Title: Ikzf5 (Zinc finger protein Pegasus) in Mus musculus

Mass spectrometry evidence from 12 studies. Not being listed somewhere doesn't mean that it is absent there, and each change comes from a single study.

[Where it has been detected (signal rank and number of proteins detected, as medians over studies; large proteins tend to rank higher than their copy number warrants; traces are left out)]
primary neurons	#2900 of 9200 (1 study)
naive CD4+ T cells	#2700 of 4500 (1 study)
pancreatic cancer cells	#3800 of 7100 (1 study)
mast cells	#3900 of 6600 (1 study)
hippocampus	#5200 of 8400 (1 study)
kidney	#6900 of 11000 (1 study)
brain	#7400 of 11000 (1 study)

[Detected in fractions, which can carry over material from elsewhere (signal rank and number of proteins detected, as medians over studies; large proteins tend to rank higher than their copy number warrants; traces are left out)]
embryonic stem cells, chromatin	#2200 of 7900 (1 study)

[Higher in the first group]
splenic follicular B cells from mice, sorted and activated in culture with anti-IgM and IL-4 for 24 h; Myc knockout vs control: 2.3× (n=3)
mouse embryonic fibroblasts and early iPSC colonies during reprogramming with Yamanaka factors; CYLD-deficient vs wild-type, day 3 of reprogramming: 1.6× (n=3)
mouse embryonic fibroblasts and early iPSC colonies during reprogramming with Yamanaka factors; CYLD-deficient vs wild-type, day 4 of reprogramming: 1.8× (n=3)
MutuDC dendritic cell line from mouse; CpG vs mock: 1.8× (n=3)

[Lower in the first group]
primary B cells from mouse lymph nodes; activated vs naive: quantified only in Naive (n=3)
B cells purified from lymph nodes of adult C57BL/6 mice; anti-IgM + anti-CD40 (40 h) vs naive: 2.4× (n=3)
cultured primary mouse mast cells; IgE, IL-4 and IL-33 vs untreated: 1.5× (n=4)

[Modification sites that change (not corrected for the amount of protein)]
S309 phosphorylation (Q8BU00): mouse Ba/F3 pro-B cells expressing JAK2 V617F; Ybx1 shRNA knockdown vs non-targeting shRNA: 1.9× lower (n=4)
S312 phosphorylation (Q8BU00): mouse 3T3-L1 adipocytes differentiated in culture; insulin (100 nM, 10 min) vs no insulin, in TNF-treated cells: 16× lower (n=4)
S312 phosphorylation (Q8BU00): mouse 3T3-L1 adipocytes differentiated in culture; TNF vs untreated, both insulin-stimulated: 14× lower (n=4)
T311 phosphorylation (Q8BU00): mouse 3T3-L1 adipocytes differentiated in culture; insulin (100 nM, 10 min) vs no insulin, in MPQ-treated cells: 4.4× higher (n=4)
T311 phosphorylation (Q8BU00): mouse 3T3-L1 adipocytes differentiated in culture; dexamethasone vs untreated, both unstimulated: 4.1× lower (n=4)